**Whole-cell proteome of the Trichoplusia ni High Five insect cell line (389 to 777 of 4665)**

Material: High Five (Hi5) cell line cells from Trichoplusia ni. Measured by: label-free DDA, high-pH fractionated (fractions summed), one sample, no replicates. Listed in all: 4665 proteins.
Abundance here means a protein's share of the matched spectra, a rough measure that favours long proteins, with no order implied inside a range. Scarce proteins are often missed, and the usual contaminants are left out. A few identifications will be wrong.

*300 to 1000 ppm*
gene	accession	description
Hsp10	A0A7G9U7K3	10 kDa heat shock protein, mitochondrial
LOC113491690	A0A7E5V8H7	CAP-Gly domain-containing linker protein 1-like isoform X1
LOC113491756	A0A7E5V8U9	28S ribosomal protein S22, mitochondrial
LOC113491958	A0A7E5V9P2	28 kDa heat- and acid-stable phosphoprotein
LOC113492041	A0A7E5VA10	Signal recognition particle subunit SRP68
LOC113492171	A0A7E5VAL6	Ribosomal L1 domain-containing protein CG13096
LOC113492196	A0A7E5VAP0	Acylamino-acid-releasing enzyme
LOC113492383	A0A7E5VBK1	Calcyclin-binding protein
LOC113492451	A0A7E5VBM4	Structural maintenance of chromosomes protein
LOC113492607	A0A7E5VCC5	Ras-related protein Rab-7a
LOC113492686	A0A7E5VCR1	Uncharacterized protein CG16817-like
LOC113492738	A0A7E5VCZ7	GRIP and coiled-coil domain-containing protein 2-like isoform X1
LOC113492745	A0A7E5VD20	HECT-type E3 ubiquitin transferase
LOC113492937	A0A7E5VE02	Aspartate aminotransferase
LOC113492995	A0A7E5VE26	Nuclear pore complex protein Nup133
LOC113493067	A0A7E5VEH7	Succinate dehydrogenase [ubiquinone] flavoprotein subunit, mitochondrial
LOC113493235	A0A7E5VF40	Proteasome subunit alpha type
LOC113493341	A0A7E5VFQ6	Programmed cell death 6-interacting protein
LOC113493386	A0A7E5VFX6	FAST kinase domain-containing protein 4
LOC113493478	A0A7E5VG48	Adenosylhomocysteinase
LOC113493504	A0A7E5VG99	cysteine desulfurase
LOC113493667	A0A7E5VGK5	nuclear pore complex protein Nup205
LOC113493678	A0A7E5VGM4	Uncharacterized protein LOC113493678 isoform X1
LOC113493730	A0A7E5VH41	V-type proton ATPase subunit G
LOC113493835	A0A7E5VHI4	Uncharacterized protein LOC113493835
LOC113493919	A0A7E5VHF2	Protein disulfide-isomerase A5
LOC113493924	A0A7E5VHI3	Triosephosphate isomerase
LOC113494140	A0A7E5VIG4	5-oxoprolinase
LOC113494159	A0A7E5VIY4	Uncharacterized protein LOC113494159 isoform X1
LOC113494172	A0A7E5VJ06	Uncharacterized protein LOC113494172
LOC113494229	A0A7E5VJ04	Far upstream element-binding protein 3 isoform X1
LOC113494338	A0A7E5VJR7	Cytochrome c oxidase subunit 5B, mitochondrial-like
LOC113494380	A0A7E5VJN4	KH domain-containing, RNA-binding, signal transduction-associated protein 2-like
LOC113494390	A0A7E5VJJ9	Vacuolar protein sorting-associated protein 35
LOC113494392	A0A7E5VJX9	ATP-dependent RNA helicase
LOC113494401	A0A7E5VJP8	mRNA export factor
LOC113494405	A0A7E5VJR0	DNA ligase
LOC113494470	A0A7E5VK19	Coronin
LOC113494523	A0A7E5VK81	Protein purity of essence
LOC113494706	A0A7E5VKW5	MICOS complex subunit MIC60
LOC113494723	A0A7E5VKX6	Hydroxysteroid dehydrogenase-like protein 2
LOC113494746	A0A7E5VLC4	Sulfide:quinone oxidoreductase, mitochondrial
LOC113494761	A0A7E5VLF3	Guanine nucleotide-binding protein G(O) subunit alpha isoform X2
LOC113494764	A0A7E5VLE4	Methenyltetrahydrofolate synthase domain-containing protein
LOC113494790	A0A7E5VL92	Pyridoxal-dependent decarboxylase domain-containing protein 1
LOC113494838	A0A7E5VLR0	Flavin-containing monooxygenase
LOC113494956	A0A7E5VLX4	Succinate dehydrogenase [ubiquinone] iron-sulfur subunit, mitochondrial
LOC113495046	A0A7E5VM76	RNA helicase
LOC113495350	A0A7E5VNC8	Pseudouridylate synthase 7 homolog
LOC113495443	A0A7E5VNQ1	Coatomer subunit alpha
LOC113495725	A0A7E5VQI8	Protein DDI1 homolog 2 isoform X1
LOC113495731	A0A7E5VQ37	Leucine-rich repeat-containing protein 47-like
LOC113495745	A0A7E5VQ53	procollagen-lysine 5-dioxygenase
LOC113495987	A0A7E5VRP3	NSFL1 cofactor p47
LOC113496055	A0A7E5VS26	Purine nucleoside phosphorylase
LOC113496117	A0A7E5VRX5	Speckle targeted PIP5K1A-regulated poly(A) polymerase-like
LOC113496157	A0A7E5VSG2	Plexin A3
LOC113496312	A0A7E5VSF8	Casein kinase II subunit alpha
LOC113496318	A0A7E5VSG8	Protein artichoke
LOC113496346	A0A7E5VSK8	Dolichyl-diphosphooligosaccharide--protein glycosyltransferase subunit 2
LOC113496447	A0A7E5VT44	Nucleoporin Nup43
LOC113496612	A0A7E5VTP8	Rab11 family-interacting protein 2-like
LOC113496871	A0A7E5VUM9	Protein held out wings isoform X1
LOC113496966	A0A7E5VV14	Methanethiol oxidase
LOC113497142	A0A7E5VVN0	T-complex protein 1 subunit delta
LOC113497208	A0A7E5VVY7	Calcium/calmodulin-dependent protein kinase type 1-like
LOC113497376	A0A7E5VX70	Pre-mRNA-processing factor 40 homolog A isoform X1
LOC113497470	A0A7E5VX16	Protein bark beetle isoform X1
LOC113497792	A0A7E5VYY3	Large ribosomal subunit protein uL6
LOC113497802	A0A7E5VYH3	Protein transport protein Sec31A isoform X1
LOC113497970	A0A7E5VZB1	protein-tyrosine-phosphatase
LOC113498020	A0A7E5VZE2	acetyl-CoA C-acetyltransferase
LOC113498032	A0A7E5VZE9	RNA helicase
LOC113498357	A0A7E5W0L4	Inositol 1,4,5-trisphosphate receptor
LOC113498362	A0A7E5W0N1	Protein transport protein Sec24C isoform X1
LOC113498369	A0A7E5W0R8	alanine transaminase
LOC113498613	A0A7E5W1V2	Tryptophan--tRNA ligase, cytoplasmic
LOC113498815	A0A7E5W2L6	DNA-directed RNA polymerase subunit
LOC113498898	A0A7E5W2X2	Uncharacterized protein LOC113498898 isoform X1
LOC113499145	A0A7E5W3U5	Structural maintenance of chromosomes protein
LOC113499171	A0A7E5W479	RNA helicase
LOC113499300	A0A7E5W4D6	Gamma-taxilin
LOC113499322	A0A7E5W4X5	Phosphatidylinositol-binding clathrin assembly protein LAP isoform X1
LOC113499351	A0A7E5W4L0	GMP synthase (glutamine-hydrolyzing)
LOC113499391	A0A7E5W5A9	Hsp90 co-chaperone Cdc37
LOC113499617	A0A7E5W639	Microtubule-associated protein Jupiter
LOC113499831	A0A7E5W7I0	Nucleosome assembly protein 1-like 1 isoform X1
LOC113499980	A0A7E5W722	laminin subunit alpha
LOC113500009	A0A7E5W7H7	Hemolin
LOC113500244	A0A7E5W8D7	Uncharacterized protein LOC113500244
LOC113500324	A0A7E5W8B3	ADP-ribosylation factor GTPase-activating protein 3
LOC113500472	A0A7E5W8W4	Ras suppressor protein 1
LOC113500689	A0A7E5WAZ4	Uncharacterized protein LOC113500689 isoform X1
LOC113500761	A0A7E5W9Y2	Proliferation-associated protein 2G4
LOC113500785	A0A7E5WBC6	Large ribosomal subunit protein eL24
LOC113500809	A0A7E5W9Z4	Histone-lysine N-methyltransferase 2C-like
LOC113501081	A0A7E5WBV2	Centrosomin isoform X1
LOC113501101	A0A7E5WB31	Enhancer of mRNA-decapping protein 4 isoform X1
LOC113501223	A0A7E5WBN4	Epidermal growth factor receptor substrate 15-like 1
LOC113501232	A0A7E5WBS1	Ubiquitin-like modifier-activating enzyme 5
LOC113501446	A0A7E5WDY2	Cytoplasmic dynein 1 intermediate chain isoform X1
LOC113501660	A0A7E5WD39	UTP--glucose-1-phosphate uridylyltransferase
LOC113501721	A0A7E5WEA3	Cold shock domain-containing protein E1
LOC113501815	A0A7E5WDX4	Kinesin-like protein KIF13A isoform X1
LOC113501845	A0A7E5WEV0	FACT complex subunit SSRP1
LOC113501928	A0A7E5WEA6	Death-inducer obliterator 1
LOC113501986	A0A7E5WEK1	tRNA (uracil(54)-C(5))-methyltransferase
LOC113502036	A0A7E5WEU6	DnaJ homolog subfamily C member 2
LOC113502053	A0A7E5WGH3	Cullin-4A
LOC113502115	A0A7E5WGN2	Dynactin subunit 2 isoform X1
LOC113502224	A0A7E5WFP5	3-ketoacyl-CoA thiolase, mitochondrial
LOC113502230	A0A7E5WFQ2	Kinesin-like protein KIF21A
LOC113502271	A0A7E5WFT9	eIF-4F 25 kDa subunit
LOC113502276	A0A7E5WGP3	Cullin-2
LOC113502400	A0A7E5WGC3	Bifunctional 3'-phosphoadenosine 5'-phosphosulfate synthase isoform X1
LOC113502406	A0A7E5WGD2	Dihydrolipoyl dehydrogenase
LOC113502532	A0A7E5WIH3	Protein misato
LOC113502868	A0A7E5WJ99	Myb-binding protein 1A-like protein
LOC113502878	A0A7E5WI27	Eukaryotic translation initiation factor 3 subunit A
LOC113502905	A0A7E5WIE1	Inner centromere protein A isoform X1
LOC113503050	A0A7E5WIY0	Apoptosis-inducing factor 3-like isoform X1
LOC113503108	A0A7E5WKS7	Protein lingerer-like
LOC113503128	A0A7E5WIZ7	DNA replication licensing factor MCM4
LOC113503155	A0A7E5WKB5	ATP synthase subunit gamma
LOC113503216	A0A7E5WKQ0	SUMO-activating enzyme subunit 1
LOC113503364	A0A7E5WLQ1	Elongator complex protein 1
LOC113503389	A0A7E5WLW0	Coatomer subunit epsilon
LOC113503468	A0A7E5WLM7	DmX-like protein 2 isoform X1
LOC113503552	A0A7E5WM09	FK506-binding protein
LOC113503609	A0A7E5WLA0	Ribosome assembly protein 1
LOC113503645	A0A7E5WL51	Ubiquitin carboxyl-terminal hydrolase
LOC113503711	A0A7E5WLG4	UDP-glucose 4-epimerase
LOC113503945	A0A7E5WP12	F-actin monooxygenase
LOC113504124	A0A7E5WNX6	dihydrofolate reductase
LOC113504503	A0A7E5WR56	ATP-binding cassette sub-family F member 3
LOC113504569	A0A7E5WRF6	Proteasome subunit alpha type
LOC113504744	A0A7E5WRQ0	Pentatricopeptide repeat-containing protein 2, mitochondrial-like
LOC113504885	A0A7E5WRC0	Sorting nexin-2 isoform X1
LOC113504910	A0A7E5WR43	rRNA biogenesis protein RRP5
LOC113504924	A0A7E5WR48	Transcription termination factor 2
LOC113505087	A0A7E5WTB8	WD repeat-containing protein 43
LOC113505221	A0A7E5WS46	Retinal-specific ATP-binding cassette transporter-like isoform X1
LOC113505482	A0A7E5WT84	Large ribosomal subunit protein uL11
LOC113505488	A0A7E5WV30	Thyroid receptor-interacting protein 11-like isoform X1
LOC113505522	A0A7E5WTB6	Eukaryotic peptide chain release factor subunit 1
LOC113505626	A0A7E5WTR7	Uncharacterized protein LOC113505626 isoform X1
LOC113505648	A0A7E5WVR9	Heat shock 70 kDa protein 14
LOC113505650	A0A7E5WTU0	U5 small nuclear ribonucleoprotein 200 kDa helicase
LOC113505739	A0A7E5WU31	Bifunctional lysine-specific demethylase and histidyl-hydroxylase
LOC113505766	A0A7E5WU60	Cleavage stimulation factor subunit 2 isoform X1
LOC113505822	A0A7E5WUE4	non-specific serine/threonine protein kinase
LOC113505832	A0A7E5WVB2	Protein PBDC1
LOC113505867	A0A7E5WVJ2	Syntaxin-7
LOC113506142	A0A7E5WX97	peptidylprolyl isomerase
LOC113506203	A0A7E5WVJ1	acetyl-CoA C-acyltransferase
LOC113506225	A0A7E5WVL1	Protein claret segregational-like
LOC113506337	A0A7E5WXF5	Uncharacterized protein LOC113506337 isoform X1
LOC113506587	A0A7E5WWK3	Eukaryotic translation initiation factor 3 subunit F
LOC113506598	A0A7E5WYH3	Uncharacterized protein LOC113506598
LOC113506716	A0A7E5WWW9	ATP synthase-coupling factor 6, mitochondrial-like
LOC113506729	A0A7E5WYV7	CCA tRNA nucleotidyltransferase 1, mitochondrial-like
LOC113506987	A0A7E5WZL5	Telomerase-binding protein EST1A isoform X1
LOC113506996	A0A7E5WYT9	Nipped-B protein
LOC113507599	A0A7E5WZD4	non-specific serine/threonine protein kinase
LOC113507650	A0A7E5WZN1	COP9 signalosome complex subunit 4
LOC113507651	A0A7E5WZN8	Voltage-dependent anion-selective channel-like isoform X1
LOC113507712	A0A7E5X235	Prefoldin subunit 5-like
LOC113507745	A0A7E5X012	Polypeptide N-acetylgalactosaminyltransferase
LOC113507777	A0A7E5X019	Large ribosomal subunit protein uL13
LOC113507896	A0A7E5X1S9	Dynein light intermediate chain
LOC113507925	A0A7E5X0I1	Transcription elongation regulator 1 isoform X1
LOC113508025	A0A7E5X325	RNA-splicing ligase RtcB homolog
LOC113508035	A0A7E5X2X3	X-ray repair cross-complementing protein 5-like
LOC113508286	A0A7E5X3R8	Laminin subunit beta-2
LOC113508287	A0A7E5X3M7	Cysteine--tRNA ligase, cytoplasmic
LOC113508463	A0A7E5X2B7	NADH-cytochrome b5 reductase
LOC113508484	A0A7E5X4M0	Protein PTCD3 homolog, mitochondrial-like
LOC113508773	A0A7E5X365	Plasminogen activator inhibitor 1 RNA-binding protein-like
LOC113508830	A0A7E5X5N9	Serine/arginine repetitive matrix protein 2-like
LOC113508908	A0A7E5X573	Nuclear pore complex protein Nup98-Nup96
LOC113508968	A0A7E5X5G3	RalBP1-associated Eps domain-containing protein 1

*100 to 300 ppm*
gene	protein id	name
Fer2LCH	A0A7E5WUT2	Ferritin light chain
LOC113491631	A0A7E5V897	Nuclear pore membrane glycoprotein 210
LOC113491665	A0A7E5V8D0	Thioredoxin domain-containing protein 9
LOC113491757	A0A7E5V8W5	Mitogen-activated protein kinase
LOC113491893	A0A7E5V9E1	Probable isoaspartyl peptidase/L-asparaginase GA20639 isoform X1
LOC113492018	A0A7E5V9X9	Ubiquitin carboxyl-terminal hydrolase 7
LOC113492030	A0A7E5V9Z6	Rho GTPase-activating protein 44-like isoform X1
LOC113492046	A0A7E5VA14	60S ribosomal protein L29
LOC113492080	A0A7E5VA61	Protein Gawky isoform X1
LOC113492106	A0A7E5VAA5	Uridine 5'-monophosphate synthase
LOC113492118	A0A7E5VAD0	Ribosome biogenesis regulatory protein
LOC113492125	A0A7E5VAC6	Thymidylate kinase
LOC113492127	A0A7E5VAF0	Uncharacterized protein LOC113492127 isoform X1
LOC113492244	A0A7E5VAX0	Translation initiation factor eIF2B subunit beta
LOC113492256	A0A7E5VB19	Uncharacterized protein LOC113492256
LOC113492272	A0A7E5VB51	Tetratricopeptide repeat protein 1-like
LOC113492327	A0A7E5VBD2	Beta-centractin
LOC113492491	A0A7E5VBV1	alpha-glucosidase
LOC113492530	A0A7E5VC45	ATP-dependent RNA helicase
LOC113492571	A0A7E5VCA0	Bromodomain-containing protein 3-like isoform X1
LOC113492667	A0A7E5VCP6	non-specific serine/threonine protein kinase
LOC113492668	A0A7E5VCT9	Glycine-rich cell wall structural protein 1.8-like
LOC113492710	A0A7E5VCU5	Isocitrate dehydrogenase
LOC113492874	A0A7E5VDN2	non-specific serine/threonine protein kinase
LOC113493000	A0A7E5VE28	Protein PRRC2C-like
LOC113493135	A0A7E5VEN6	Tyrosine-protein phosphatase non-receptor type 23-like
LOC113493185	A0A7E5VEY9	WD repeat and FYVE domain-containing protein 2
LOC113493447	A0A7E5VG71	Lysine--tRNA ligase
LOC113493522	A0A7E5VGA4	Probable multidrug resistance-associated protein lethal(2)03659
LOC113493689	A0A7E5VGZ6	Vesicle-trafficking protein SEC22b
LOC113493712	A0A7E5VGR5	Kelch-like protein diablo
LOC113493779	A0A7E5VH03	Nucleolar protein 6
LOC113493908	A0A7E5VHR1	Uncharacterized protein LOC113493908
LOC113494023	A0A7E5VIC7	Proton-coupled amino acid transporter-like protein pathetic isoform X1
LOC113494093	A0A7E5VI89	RNA helicase
LOC113494185	A0A7E5VIU9	Tetratricopeptide repeat protein 4-like
LOC113494198	A0A7E5VIQ1	GCS light chain
LOC113494226	A0A7E5VIU7	Protein DEK
LOC113494292	A0A7E5VJ98	Exportin-2
LOC113494333	A0A7E5VJI1	Protein Red
LOC113494355	A0A7E5VJJ6	Phosphatidylinositol-3-phosphatase SAC1
LOC113494430	A0A7E5VJV3	Nucleolar protein 9
LOC113494437	A0A7E5VJR5	Phosphatidylinositol transfer protein alpha isoform
LOC113494458	A0A7E5VJU0	Probable aminopeptidase NPEPL1 isoform X1
LOC113494464	A0A7E5VJZ2	Digestive cysteine proteinase 2
LOC113494479	A0A7E5VK22	60 kDa SS-A/Ro ribonucleoprotein homolog
LOC113494524	A0A7E5VK88	Carboxypeptidase
LOC113494584	A0A7E5VKG6	Multifunctional protein ADE2
LOC113494676	A0A7E5VKP1	Uncharacterized protein LOC113494676 isoform X1
LOC113494698	A0A7E5VKU6	Pyridoxal phosphate homeostasis protein
LOC113494711	A0A7E5VL75	Nuclear autoantigenic sperm protein
LOC113494715	A0A7E5VKX3	Protein BCCIP homolog
LOC113494717	A0A7E5VKY5	peptidylprolyl isomerase
LOC113494785	A0A7E5VL89	X-ray repair cross-complementing protein 6-like
LOC113494800	A0A7E5VL67	RNA helicase
LOC113494806	A0A7E5VLA1	Zinc finger protein on ecdysone puffs isoform X1
LOC113494870	A0A7E5VLJ8	Nuclear protein localization protein 4 homolog isoform X1
LOC113494871	A0A7E5VLK3	Midasin
LOC113495017	A0A7E5VM30	thioredoxin-dependent peroxiredoxin
LOC113495027	A0A7E5VM58	Twinfilin
LOC113495051	A0A7E5VMD0	SH3 domain-binding glutamic acid-rich protein homolog
LOC113495058	A0A7E5VM85	Afadin isoform X1
LOC113495269	A0A7E5VN75	Uncharacterized protein LOC113495269 isoform X1
LOC113495271	A0A7E5VN28	Uncharacterized protein LOC113495271
LOC113495499	A0A7E5VP73	Phosphoacetylglucosamine mutase
LOC113495543	A0A7E5VP53	Secernin-3
LOC113495618	A0A7E5VPI2	MOG interacting and ectopic P-granules protein 1
LOC113495664	A0A7E5VQ76	Nuclear RNA export factor 1
LOC113495669	A0A7E5VQ84	Spectrin beta chain
LOC113495930	A0A7E5VR27	palmitoyl-protein hydrolase
LOC113496035	A0A7E5VRI6	Xaa-Pro dipeptidase
LOC113496173	A0A7E5VRZ5	Uncharacterized protein LOC113496173 isoform X1
LOC113496305	A0A7E5VSC8	Uncharacterized protein LOC113496305
LOC113496347	A0A7E5VSQ2	ribonucleoside-diphosphate reductase
LOC113496349	A0A7E5VT50	Polyadenylate-binding protein
LOC113496753	A0A7E5VUR3	ATP-dependent RNA helicase
LOC113496758	A0A7E5VUE3	Splicing factor 3A subunit 3
LOC113497009	A0A7E5VV73	Glutathione S-transferase 1-1-like isoform X1
LOC113497045	A0A7E5VVH3	Carboxylic ester hydrolase
LOC113497103	A0A7E5VVH8	Aminopeptidase
LOC113497138	A0A7E5VVG3	Carnitine O-palmitoyltransferase 2, mitochondrial
LOC113497212	A0A7E5VVT0	TBC1 domain family member 15
LOC113497283	A0A7E5VW61	Ribonuclease Oy
LOC113497286	A0A7E5VWB2	Nidogen-1 isoform X1
LOC113497450	A0A7E5VWT8	Lysosomal-trafficking regulator
LOC113497625	A0A7E5VXF9	U4/U6.U5 tri-snRNP-associated protein 1
LOC113497711	A0A7E5VYL1	Peroxiredoxin-5
LOC113497718	A0A7E5VXZ3	Neutral ceramidase
LOC113497797	A0A7E5VYB1	E3 ubiquitin-protein ligase
LOC113498094	A0A7E5VZM5	Disks large-associated protein 5
LOC113498112	A0A7E5VZU5	Toll-like receptor 6
LOC113498275	A0A7E5W0C2	Protein MON2 homolog
LOC113498285	A0A7E5W162	Uncharacterized protein LOC113498285
LOC113498435	A0A7E5W0S4	DNA repair protein RAD50
LOC113498463	A0A7E5W0X8	Proteasome activator complex subunit 3 isoform X1
LOC113498683	A0A7E5W254	Kinesin-like protein
LOC113498702	A0A7E5W1W8	Cap-specific mRNA (nucleoside-2'-O-)-methyltransferase 1
LOC113498779	A0A7E5W289	Proteasome activator complex subunit 4B-like
LOC113498846	A0A7E5W2R0	Geminin
LOC113498965	A0A7E5W366	LDLR chaperone boca-like
LOC113498982	A0A7E5W497	Uncharacterized protein LOC113498982 isoform X1
LOC113499010	A0A7E5W3B9	Active breakpoint cluster region-related protein
LOC113499040	A0A7E5W3G4	THO complex subunit 4 isoform X1
LOC113499077	A0A7E5W3N8	Alpha-mannosidase
LOC113499084	A0A7E5W3M3	mRNA-decapping enzyme 1A
LOC113499232	A0A7E5W454	Armadillo repeat-containing protein 6 homolog isoform X1
LOC113499314	A0A7E5W5P6	Fumarylacetoacetase
LOC113499605	A0A7E5W617	Uncharacterized abhydrolase domain-containing protein DDB_G0269086-like
LOC113499695	A0A7E5W6C9	Deoxyuridine 5'-triphosphate nucleotidohydrolase
LOC113499822	A0A7E5W6N2	Protein mini spindles isoform X1
LOC113499990	A0A7E5W7G3	Neurofilament heavy polypeptide-like
LOC113500321	A0A7E5W8R7	LIM and SH3 domain protein Lasp
LOC113500335	A0A7E5W890	Lysosomal aspartic protease
LOC113500418	A0A7E5W941	Charged multivesicular body protein 5
LOC113500446	A0A7E5W999	Probable E3 ubiquitin-protein ligase HERC4 isoform X1
LOC113500458	A0A7E5WA41	Acidic leucine-rich nuclear phosphoprotein 32 family member A
LOC113500530	A0A7E5WAD3	MKI67 FHA domain-interacting nucleolar phosphoprotein
LOC113500624	A0A7E5W9A4	Membrane-associated protein Hem
LOC113500737	A0A7E5W9V3	60S ribosomal export protein NMD3
LOC113500911	A0A7E5WAG9	Uncharacterized protein LOC113500911
LOC113501070	A0A7E5WCI1	Nuclear receptor coactivator 5
LOC113501129	A0A7E5WBB9	Zinc finger CCCH domain-containing protein 18
LOC113501251	A0A7E5WBN9	Chromodomain-helicase-DNA-binding protein 7
LOC113501252	A0A7E5WBU3	Golgin subfamily A member 2
LOC113501343	A0A7E5WC95	Regulation of nuclear pre-mRNA domain-containing protein 1B
LOC113501442	A0A7E5WCC9	Transcription initiation factor IIB
LOC113501564	A0A7E5WDR2	Carnitine O-acetyltransferase
LOC113501638	A0A7E5WD52	WD repeat-containing protein 47-like
LOC113501642	A0A7E5WDV7	5'-deoxynucleotidase HDDC2
LOC113501818	A0A7E5WDZ9	Leucine-rich PPR motif-containing protein, mitochondrial-like
LOC113501941	A0A7E5WEH0	Ornithine aminotransferase
LOC113502054	A0A7E5WEV8	Mitochondrial intermediate peptidase
LOC113502221	A0A7E5WGH6	ATP synthase subunit b
LOC113502227	A0A7E5WFP0	Transcription elongation factor SPT6
LOC113502260	A0A7E5WHC6	Succinyl-CoA:3-ketoacid-coenzyme A transferase
LOC113502268	A0A7E5WHD9	Spermine synthase
LOC113502281	A0A7E5WFW2	Protein diaphanous isoform X1
LOC113502380	A0A7E5WH76	Peroxin-19
LOC113502427	A0A7E5WGH2	Guanine nucleotide-binding protein-like 3 homolog
LOC113502591	A0A7E5WH49	Dedicator of cytokinesis protein 3 isoform X1
LOC113502731	A0A7E5WIN8	Protein suppressor of forked
LOC113502792	A0A7E5WHX9	Uncharacterized protein DDB_G0284459-like isoform X1
LOC113502830	A0A7E5WJ62	Transmembrane protein 214
LOC113502863	A0A7E5WJ90	Eukaryotic translation initiation factor 4H isoform X1
LOC113502877	A0A7E5WI95	Eukaryotic translation initiation factor 2D
LOC113502899	A0A7E5WI57	Uncharacterized protein LOC113502899 isoform X1
LOC113502900	A0A7E5WID0	Eukaryotic translation initiation factor 4E transporter-like isoform X1
LOC113502926	A0A7E5WIJ7	Exosome complex component 10 homolog
LOC113502935	A0A7E5WIG1	Cytokine-like nuclear factor N-PAC
LOC113503042	A0A7E5WJX5	Polymerase delta-interacting protein 2 isoform X1
LOC113503194	A0A7E5WL47	ubiquitinyl hydrolase 1
LOC113503203	A0A7E5WJK3	Ectonucleoside triphosphate diphosphohydrolase 5 isoform X1
LOC113503217	A0A7E5WJJ8	Uncharacterized protein LOC113503217 isoform X1
LOC113503358	A0A7E5WK18	Myelin expression factor 2 isoform X1
LOC113503372	A0A7E5WJV0	Ubiquitin-like protein 7
LOC113503417	A0A7E5WKF0	non-specific serine/threonine protein kinase
LOC113503426	A0A7E5WKH7	methenyltetrahydrofolate cyclohydrolase
LOC113503671	A0A7E5WLF9	RNA-binding protein lark isoform X1
LOC113503675	A0A7E5WN18	Serine/threonine-protein kinase RIO3
LOC113503984	A0A7E5WME7	ELAV-like protein 1
LOC113504097	A0A7E5WNT6	Histidine triad nucleotide-binding protein 1-like
LOC113504135	A0A7E5WMW4	RING-type E3 ubiquitin transferase
LOC113504159	A0A7E5WPQ0	Mitotic spindle assembly checkpoint protein MAD1
LOC113504275	A0A7E5WNI0	PTB domain-containing adapter protein ced-6 isoform X1
LOC113504335	A0A7E5WNY7	Coiled-coil domain-containing protein AGAP005037 isoform X1
LOC113504399	A0A7E5WQ43	Flocculation protein FLO11
LOC113504413	A0A7E5WNZ7	Nuclear pore complex protein Nup154
LOC113504499	A0A7E5WQJ5	NECAP-like protein CG9132
LOC113504841	A0A7E5WS43	Tubulin--tyrosine ligase-like protein 12
LOC113504863	A0A7E5WSK8	Pre-mRNA-processing factor 39 isoform X1
LOC113504867	A0A7E5WS78	39S ribosomal protein L37, mitochondrial
LOC113504892	A0A7E5WRC6	Serine/threonine protein phosphatase 2A regulatory subunit
LOC113504933	A0A7E5WSH0	Autophagy-related protein 2
LOC113504951	A0A7E5WR87	Nucleolar protein dao-5-like
LOC113504953	A0A7E5WRL0	Nuclear export mediator factor NEMF
LOC113505056	A0A7E5WRW4	Protein FAM98A
LOC113505118	A0A7E5WRN4	CCAAT/enhancer-binding protein zeta
LOC113505160	A0A7E5WSD6	MAP/microtubule affinity-regulating kinase 3
LOC113505197	A0A7E5WS30	Actin-related protein 2
LOC113505219	A0A7E5WTY5	Glutathione peroxidase
LOC113505501	A0A7E5WUT8	Pre-mRNA-processing factor 6
LOC113505769	A0A7E5WW46	MMS19 nucleotide excision repair protein
LOC113505820	A0A7E5WUE3	Tubulin-folding cofactor B
LOC113505840	A0A7E5WW12	Glutaredoxin-3
LOC113506377	A0A7E5WWZ6	Cathepsin L-like
LOC113506524	A0A7E5WY95	Egalitarian protein homolog
LOC113506586	A0A7E5WWI9	Ribosome biogenesis protein BOP1 homolog
LOC113506907	A0A7E5WZ73	Maestro heat-like repeat-containing protein family member 1
LOC113506948	A0A5H1ZR53	L-lactate dehydrogenase
LOC113506971	A0A7E5WXQ1	Protein RER1
LOC113507104	A0A7E5WY30	Phenylalanine--tRNA ligase beta subunit
LOC113507437	A0A7E5WYZ7	Zinc finger protein ZPR1-like
LOC113507470	A0A7E5X122	Methionine--tRNA ligase, cytoplasmic
LOC113507793	A0A7E5X035	Protein cueball
LOC113507907	A0A7E5X2H5	Aldose reductase-like
LOC113508005	A0A7E5X0Q0	Hemolin
LOC113508019	A0A7E5X274	Nucleosome-remodeling factor subunit NURF301 isoform X1
LOC113508021	A0A7E5X315	UV excision repair protein RAD23
LOC113508227	A0A7E5X3M5	40S ribosomal protein S10
LOC113508342	A0A7E5X385	ribose-5-phosphate isomerase
LOC113508369	A0A7E5X1V4	DNA repair protein complementing XP-C cells homolog
LOC113508374	A0A7E5X1V3	Importin-7 isoform X1
LOC113508383	A0A7E5X1X9	MAP kinase-activating death domain protein
LOC113508407	A0A7E5X470	receptor protein-tyrosine kinase
LOC113508532	A0A7E5X472	Inosine-5'-monophosphate dehydrogenase
LOC113508536	A0A7E5X477	DNA-(apurinic or apyrimidinic site) endonuclease
LOC113508579	A0A7E5X2R7	5'-nucleotidase
LOC113508672	A0A7E5X556	Protein phosphatase 1 regulatory subunit 12B isoform X1